**Ala-Val-Lys**

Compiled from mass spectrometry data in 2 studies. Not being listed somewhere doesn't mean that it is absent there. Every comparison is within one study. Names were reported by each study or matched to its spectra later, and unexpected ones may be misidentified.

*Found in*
- cecal contents (Mus musculus) | 1 study
- cecal contents (Mus musculus with Eggerthella lenta) | 1 study
- large intestine contents (Mus musculus) | 1 study
- large intestine contents (Mus musculus with Eggerthella lenta) | 1 study
- small intestine contents (Mus musculus) | 1 study
- small intestine contents (Mus musculus with Eggerthella lenta) | 1 study
- small intestine lumen (microbial community with Homo sapiens) | 1 study
- stool (microbial community with Homo sapiens) | 1 study